# EOGT, EGF domain-specific O-linked N-acetylglucosamine transferase, Gallus gallus [A0A3Q2U477]

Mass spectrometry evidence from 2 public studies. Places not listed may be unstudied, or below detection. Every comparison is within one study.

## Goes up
- day 15 vs day 1 of chondrogenic culture, in chondrogenic micromass cultures from chicken embryonic limb bud chondroprogenitor cells: 3.9× (n=3)
- day 6 vs day 1 of chondrogenic culture, in chondrogenic micromass cultures from chicken embryonic limb bud chondroprogenitor cells: 2.8× (n=3)

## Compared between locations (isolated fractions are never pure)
- migrasomes (collagen) vs cell body, in Gallus gallus embryo cells: 2.5× higher (n=3)
- migrasomes (trypsin) vs cell body, in Gallus gallus embryo cells: 2.5× higher (n=2)